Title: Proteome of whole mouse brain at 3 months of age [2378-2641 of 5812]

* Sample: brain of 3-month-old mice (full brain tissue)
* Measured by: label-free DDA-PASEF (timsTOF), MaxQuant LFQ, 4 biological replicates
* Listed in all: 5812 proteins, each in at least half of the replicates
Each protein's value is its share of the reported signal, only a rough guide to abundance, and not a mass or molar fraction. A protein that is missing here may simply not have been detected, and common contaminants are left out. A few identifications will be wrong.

Protein ZNRD2 (Znrd2): 61 ppm; Serine/threonine-protein kinase 24 (Stk24): 61 ppm; Prenylcysteine oxidase 1-like (Pcyox1l): 61 ppm; GDP-L-fucose synthase (Gfus): 61 ppm; Host cell factor 1 (Hcfc1): 60 ppm; Arf-GAP with GTPase, ANK repeat and PH domain-containing protein 1 (Agap1): 60 ppm; Diacylglycerol kinase eta (Dgkh): 60 ppm; A-kinase anchor protein 13 (Akap13): 60 ppm.
Ubiquitin-like modifier-activating enzyme 6 (Uba6): 60 ppm; Eukaryotic translation initiation factor 3 subunit B (Eif3b): 60 ppm; Ubiquitin carboxyl-terminal hydrolase 4 (Usp4): 60 ppm; U1 small nuclear ribonucleoprotein C (Snrpc): 60 ppm; T-cell immunomodulatory protein (Itfg1): 60 ppm; ER membrane protein complex subunit 2 (Emc2): 60 ppm; Synaptotagmin-5 (Syt5): 60 ppm; Ubiquitin carboxyl-terminal hydrolase isozyme L5 (Uchl5): 60 ppm.
Ethylmalonyl-CoA decarboxylase (Echdc1): 60 ppm; LRP chaperone MESD (Mesd): 59 ppm; Small ribosomal subunit protein uS9m (Mrps9): 59 ppm; Synaptojanin-2-binding protein (Synj2bp): 59 ppm; Breast cancer metastasis-suppressor 1-like protein (Brms1l): 59 ppm; Synergin gamma (Synrg): 59 ppm; Multifunctional methyltransferase subunit TRM112-like protein (Trmt112): 59 ppm; Triokinase/FMN cyclase (Tkfc): 59 ppm.
SLIT-ROBO Rho GTPase-activating protein 2 (Srgap2): 59 ppm; Catalase (Cat): 59 ppm; Annexin A11 (Anxa11): 59 ppm; Ubiquitin carboxyl-terminal hydrolase CYLD (Cyld): 59 ppm; Sortilin (Sort1): 59 ppm; Misshapen-like kinase 1 (Mink1): 59 ppm; 26S proteasome non-ATPase regulatory subunit 8 (Psmd8): 59 ppm; Long-chain fatty acid transport protein 4 (Slc27a4): 59 ppm.
Sodium-dependent phosphate transporter 2 (Slc20a2): 59 ppm; Elongation factor G, mitochondrial (Gfm1): 59 ppm; Vacuolar protein sorting-associated protein 11 homolog (Vps11): 59 ppm; 55 kDa erythrocyte membrane protein (Mpp1): 59 ppm; Intercellular adhesion molecule 1 (Icam1): 59 ppm; Small acidic protein (Smap): 59 ppm; Phosphatidylinositol 3,4,5-trisphosphate 3-phosphatase and dual-specificity protein phosphatase PTEN (Pten): 59 ppm; Sorbin and SH3 domain-containing protein 1 (Sorbs1): 59 ppm.
Inactive hydroxysteroid dehydrogenase-like protein 1 (Hsdl1): 59 ppm; Formin-2 (Fmn2): 59 ppm; Neurolysin, mitochondrial (Nln): 59 ppm; DnaJ homolog subfamily B member 4 (Dnajb4): 59 ppm; DnaJ homolog subfamily C member 7 (Dnajc7): 59 ppm; Arsenite methyltransferase (As3mt): 59 ppm; Jouberin (Ahi1): 59 ppm; Breakpoint cluster region protein (Bcr): 59 ppm.
Receptor expression-enhancing protein 1 (Reep1): 59 ppm; Zinc transporter ZIP12 (Slc39a12): 59 ppm; Ragulator complex protein LAMTOR2 (Lamtor2): 59 ppm; CCR4-NOT transcription complex subunit 1 (Cnot1): 59 ppm; Serine/threonine-protein kinase MARK1 (Mark1): 59 ppm; Cdc42 effector protein 4 (Cdc42ep4): 59 ppm; Brefeldin A-inhibited guanine nucleotide-exchange protein 3 (Arfgef3): 59 ppm; Tetratricopeptide repeat protein 1 (Ttc1): 59 ppm.
Ubiquitin-like modifier-activating enzyme ATG7 (Atg7): 58 ppm; Ubiquinone biosynthesis O-methyltransferase, mitochondrial (Coq3): 58 ppm; Anion exchange protein 3 (Slc4a3): 58 ppm; Serine/threonine-protein phosphatase 2A 56 kDa regulatory subunit gamma isoform (Ppp2r5c): 58 ppm; Vacuolar protein sorting-associated protein 51 homolog (Vps51): 58 ppm; Soluble lamin-associated protein of 75 kDa (Fam169a): 58 ppm; Rho GTPase-activating protein 23 (Arhgap23): 58 ppm; Histone H2B type 1-C/E/G (H2bc4/H2bc18/H2bc9/…): 58 ppm.
Translocon-associated protein subunit delta (Ssr4): 58 ppm; CCA tRNA nucleotidyltransferase 1, mitochondrial (Trnt1): 58 ppm; Glutaryl-CoA dehydrogenase, mitochondrial (Gcdh): 58 ppm; Proteasome inhibitor PI31 subunit (Psmf1): 58 ppm; Golgin subfamily A member 3 (Golga3): 58 ppm; Cilia- and flagella-associated protein 418 (Cfap418): 58 ppm; UBX domain-containing protein 1 (Ubxn1): 58 ppm; FXYD domain-containing ion transport regulator 6 (Fxyd6): 58 ppm.
Putative RNA-binding protein Luc7-like 2 (Luc7l2): 58 ppm; Glycogenin-1 (Gyg1): 58 ppm; Junction plakoglobin (Jup): 58 ppm; WD repeat-containing protein 41 (Wdr41): 58 ppm; Ribosomal protein eL22-like 1 (Rpl22l1): 58 ppm; Mitochondrial peptide methionine sulfoxide reductase (Msra): 58 ppm; Isobutyryl-CoA dehydrogenase, mitochondrial (Acad8): 58 ppm; Malonyl-CoA-acyl carrier protein transacylase, mitochondrial (Mcat): 57 ppm.
Amyloid beta precursor protein binding family B member 1 (Apbb1): 57 ppm; APC membrane recruitment protein 2 (Amer2): 57 ppm; CD99 antigen-like protein 2 (Cd99l2): 57 ppm; C-Jun-amino-terminal kinase-interacting protein 4 (Spag9): 57 ppm; La-related protein 1 (Larp1): 57 ppm; Alanine aminotransferase 1 (Gpt): 57 ppm; Synaptotagmin-7 (Syt7): 57 ppm; Cyclin-dependent kinase 18 (Cdk18): 57 ppm.
Calsyntenin-1 (Clstn1): 57 ppm; Rho GTPase-activating protein 32 (Arhgap32): 57 ppm; Rab-like protein 6 (Rabl6): 57 ppm; Eukaryotic translation initiation factor 1A, X-chromosomal (Eif1ax): 57 ppm; Surfeit locus protein 4 (Surf4): 57 ppm; Stromal interaction molecule 1 (Stim1): 57 ppm; Metabotropic glutamate receptor 5 (Grm5): 57 ppm; Tropomyosin alpha-4 chain (Tpm4): 57 ppm.
Serine protease HTRA2, mitochondrial (Htra2): 57 ppm; N-acetylglucosamine-1-phosphotransferase subunits alpha/beta (Gnptab): 57 ppm; Eukaryotic translation initiation factor 6 (Eif6): 57 ppm; Selenoprotein F (Selenof): 57 ppm; Ras-related protein Rab-27B (Rab27b): 57 ppm; Methylosome protein WDR77 (Wdr77): 57 ppm; Protein PRRC2A (Prrc2a): 57 ppm; Prostaglandin reductase-3 (Ptgr3): 56 ppm.
Protein CREG1 (Creg1): 56 ppm; Calcipressin-1 (Rcan1): 56 ppm; Synaptotagmin-12 (Syt12): 56 ppm; Rabankyrin-5 (Ankfy1): 56 ppm; Delta(3,5)-Delta(2,4)-dienoyl-CoA isomerase, mitochondrial (Ech1): 56 ppm; Threonine--tRNA ligase 2, cytoplasmic (Tars3): 56 ppm; Adenylate cyclase type 1 (Adcy1): 56 ppm; RNA-binding protein Nova-2 (Nova2): 56 ppm.
Prosaposin receptor GPR37 (Gpr37): 56 ppm; Sorting nexin-3 (Snx3): 56 ppm; Lamin-B2 (Lmnb2): 56 ppm; Early endosome antigen 1 (Eea1): 55 ppm; Protein PBDC1 (Pbdc1): 55 ppm; Trophoblast glycoprotein (Tpbg): 55 ppm; Cytoskeleton-associated protein 4 (Ckap4): 55 ppm; Peptidyl-glycine alpha-amidating monooxygenase (Pam): 55 ppm.
Methionine aminopeptidase 2 (Metap2): 55 ppm; RING-box protein 2 (Rnf7): 55 ppm; Trafficking protein particle complex subunit 4 (Trappc4): 55 ppm; Thioredoxin domain-containing protein 12 (Txndc12): 55 ppm; PITH domain-containing protein 1 (Pithd1): 55 ppm; MARCKS-related protein (Marcksl1): 55 ppm; Carbonic anhydrase 14 (Ca14): 55 ppm; Testican-2 (Spock2): 55 ppm.
DnaJ homolog subfamily C member 11 (Dnajc11): 55 ppm; RIMS-binding protein 2 (Rimbp2): 55 ppm; Phosphofurin acidic cluster sorting protein 2 (Pacs2): 55 ppm; Arf-GAP with SH3 domain, ANK repeat and PH domain-containing protein 2 (Asap2): 55 ppm; BRISC and BRCA1-A complex member 1 (Babam1): 55 ppm; Disks large-associated protein 4 (Dlgap4): 55 ppm; Syntaxin-4 (Stx4): 55 ppm; Acylamino-acid-releasing enzyme (Apeh): 55 ppm.
Sequestosome-1 (Sqstm1): 55 ppm; Ras-related protein Rab-24 (Rab24): 55 ppm; Dual specificity mitogen-activated protein kinase kinase 2 (Map2k2): 55 ppm; Isochorismatase domain-containing protein 1 (Isoc1): 54 ppm; Exocyst complex component 2 (Exoc2): 54 ppm; Protein FAM107B (Fam107b): 54 ppm; Potassium/sodium hyperpolarization-activated cyclic nucleotide-gated channel 1 (Hcn1): 54 ppm; Uroporphyrinogen-III synthase (Uros): 54 ppm.
GTP-binding protein Di-Ras1 (Diras1): 54 ppm; Protein farnesyltransferase subunit beta (Fntb): 54 ppm; Stromal interaction molecule 2 (Stim2): 54 ppm; Protein phosphatase 1G (Ppm1g): 54 ppm; Transmembrane protein 126A (Tmem126a): 54 ppm; Katanin p80 WD40 repeat-containing subunit B1 (Katnb1): 54 ppm; Ubiquilin-4 (Ubqln4): 54 ppm; GTPase-activating protein and VPS9 domain-containing protein 1 (Gapvd1): 54 ppm.
ER membrane protein complex subunit 1 (Emc1): 54 ppm; NudC domain-containing protein 3 (Nudcd3): 54 ppm; Protein FAM241B (Fam241b): 54 ppm; Glucose-induced degradation protein 8 homolog (Gid8): 54 ppm; Flavin reductase (NADPH) (Blvrb): 54 ppm; Ankyrin repeat and MYND domain-containing protein 2 (Ankmy2): 54 ppm; BOS complex subunit NOMO1 (Nomo1): 54 ppm; Asparagine synthetase [glutamine-hydrolyzing] (Asns): 54 ppm.
Iron-sulfur cluster assembly 2 homolog, mitochondrial (Isca2): 54 ppm; Ubiquitin carboxyl-terminal hydrolase 33 (Usp33): 54 ppm; Polyribonucleotide nucleotidyltransferase 1, mitochondrial (Pnpt1): 53 ppm; Carnitine O-palmitoyltransferase 2, mitochondrial (Cpt2): 53 ppm; Protein LBH (Lbh): 53 ppm; Splicing factor 3B subunit 5 (Sf3b5): 53 ppm; AH receptor-interacting protein (Aip): 53 ppm; RNA-binding protein 8A (Rbm8a): 53 ppm.
Endoplasmic reticulum metallopeptidase 1 (Ermp1): 53 ppm; Cysteine--tRNA ligase, cytoplasmic (Cars1): 53 ppm; Damage-control phosphatase ARMT1 (Armt1): 53 ppm; Protein mago nashi homolog (Magoh/Magohb): 53 ppm; Acetyl-coenzyme A synthetase 2-like, mitochondrial (Acss1): 53 ppm; NADH dehydrogenase [ubiquinone] 1 alpha subcomplex assembly factor 4 (Ndufaf4): 53 ppm; Adipose-secreted signaling protein (Adissp): 53 ppm; Histone-arginine methyltransferase CARM1 (Carm1): 53 ppm.
Hydroxysteroid dehydrogenase-like protein 2 (Hsdl2): 53 ppm; 3-oxoacyl-[acyl-carrier-protein] reductase (Cbr4): 53 ppm; Phosphatidate cytidylyltransferase, mitochondrial (Tamm41): 53 ppm; Vesicular integral-membrane protein VIP36 (Lman2): 53 ppm; Serine/threonine-protein kinase DCLK2 (Dclk2): 53 ppm; Gamma-aminobutyric acid receptor-associated protein-like 1 (Gabarapl1): 53 ppm; Splicing factor 3B subunit 6 (Sf3b6): 53 ppm; Phosphoserine phosphatase (Psph): 53 ppm.
Ras-related protein Rab-2B (Rab2b): 53 ppm; Complement C1q subcomponent subunit A (C1qa): 53 ppm; Oxysterol-binding protein (Osbpl7): 52 ppm; L-2-hydroxyglutarate dehydrogenase, mitochondrial (L2hgdh): 52 ppm; Golgin subfamily A member 7 (Golga7): 52 ppm; Vacuolar protein-sorting-associated protein 36 (Vps36): 52 ppm; ELMO domain-containing protein 1 (Elmod1): 52 ppm; BUB3-interacting and GLEBS motif-containing protein ZNF207 (Znf207): 52 ppm.
Protein phosphatase 1 regulatory subunit 16A (Ppp1r16a): 52 ppm; Ras-related protein Rab-39B (Rab39b): 52 ppm; Carnitine O-palmitoyltransferase 1, liver isoform (Cpt1a): 52 ppm; Ribosome-binding protein 1 (Rrbp1): 52 ppm; Tyrosine-protein kinase Fyn (Fyn): 52 ppm; Geranylgeranyl pyrophosphate synthase (Ggps1): 52 ppm; Proton-coupled zinc antiporter SLC30A9, mitochondrial (Slc30a9): 52 ppm; Amyloid-beta A4 precursor protein-binding family A member 1 (Apba1): 52 ppm.
182 kDa tankyrase-1-binding protein (Tnks1bp1): 52 ppm; Protein numb homolog (Numb): 52 ppm; Uroporphyrinogen decarboxylase (Urod): 52 ppm; Ribosome-recycling factor, mitochondrial (Mrrf): 52 ppm; KIF-binding protein (Kifbp): 52 ppm; Tumor susceptibility gene 101 protein (Tsg101): 52 ppm; Ras-related GTP-binding protein C (Rragc): 52 ppm; Ras-related protein Ral-B (Ralb): 52 ppm.
CTP synthase 1 (Ctps1): 52 ppm; Ankyrin repeat domain-containing protein 63 (Ankrd63): 52 ppm; UBX domain-containing protein 4 (Ubxn4): 51 ppm; E3 ubiquitin-protein ligase HECW1 (Hecw1): 51 ppm; 7-dehydrocholesterol reductase (Dhcr7): 51 ppm; Putative peptidyl-tRNA hydrolase PTRHD1 (Ptrhd1): 51 ppm; Protein FAM210A (Fam210a): 51 ppm; Dolichyl-diphosphooligosaccharide--protein glycosyltransferase subunit STT3B (Stt3b): 51 ppm.
Seizure 6-like protein (Sez6l): 51 ppm; Zinc finger C2HC domain-containing protein 1A (Zc2hc1a): 51 ppm; U6 snRNA-associated Sm-like protein LSm4 (Lsm4): 51 ppm; PDZ and LIM domain protein 5 (Pdlim5): 51 ppm; GDP-D-glucose phosphorylase 1 (Gdpgp1): 51 ppm; SNARE-associated protein Snapin (Snapin): 51 ppm; Transport and Golgi organization 2 homolog (Tango2): 51 ppm; Ragulator complex protein LAMTOR5 (Lamtor5): 51 ppm.
Choline/ethanolamine kinase (Chkb): 51 ppm; SEC14 domain and spectrin repeat-containing protein 1 (Sestd1): 51 ppm; Death-inducer obliterator 1 (Dido1): 51 ppm; Filamin-A (Flna): 51 ppm; Disco-interacting protein 2 homolog A (Dip2a): 51 ppm; Dual E2 ubiquitin-conjugating enzyme/E3 ubiquitin-protein ligase BIRC6 (Birc6): 51 ppm; RNA-binding protein 39 (Rbm39): 51 ppm; Large ribosomal subunit protein eL38 (Rpl38): 51 ppm.
Hsp70-binding protein 1 (Hspbp1): 51 ppm; Voltage-dependent calcium channel subunit alpha-2/delta-3 (Cacna2d3): 51 ppm; Ribosyldihydronicotinamide dehydrogenase [quinone] (Nqo2): 51 ppm; Developmentally-regulated GTP-binding protein 2 (Drg2): 51 ppm; Phagosome assembly factor 1 (Phaf1): 51 ppm; Tudor and KH domain-containing protein (Tdrkh): 51 ppm; Threonine synthase-like 2 (Thnsl2): 51 ppm; Citron Rho-interacting kinase (Cit): 51 ppm.
2-hydroxyacyl-CoA lyase 2 (Ilvbl): 51 ppm; 5'(3')-deoxyribonucleotidase, mitochondrial (Nt5m): 50 ppm; Protein PALS1 (Pals1): 50 ppm; Splicing factor 3B subunit 2 (Sf3b2): 50 ppm; Transmembrane emp24 domain-containing protein 9 (Tmed9): 50 ppm; Arpin (Arpin): 50 ppm; Excitatory amino acid transporter 3 (Slc1a1): 50 ppm; Ral GTPase-activating protein subunit beta (Ralgapb): 50 ppm.
Protein canopy homolog 3 (Cnpy3): 50 ppm; 4'-phosphopantetheine phosphatase (Pank4): 50 ppm; Catenin delta-1 (Ctnnd1): 50 ppm; AT-rich interactive domain-containing protein 1B (Arid1b): 50 ppm; Ras-related protein Rab-9A (Rab9a): 50 ppm; Cytosolic purine 5'-nucleotidase (Nt5c2): 50 ppm; Tetratricopeptide repeat protein 9A (Ttc9): 50 ppm; Protein-glutamine gamma-glutamyltransferase 2 (Tgm2): 50 ppm.
Cdc42 effector protein 1 (Cdc42ep1): 50 ppm; 2-oxoisovalerate dehydrogenase subunit beta, mitochondrial (Bckdhb): 50 ppm; Constitutive coactivator of PPAR-gamma-like protein 1 (FAM120A): 50 ppm; Cleavage and polyadenylation specificity factor subunit 6 (Cpsf6): 50 ppm; Metabotropic glutamate receptor 2 (Grm2): 50 ppm; Ubiquitin carboxyl-terminal hydrolase 11 (Usp11): 50 ppm; Formin-binding protein 1 (Fnbp1): 50 ppm; Rab11 family-interacting protein 2 (Rab11fip2): 50 ppm.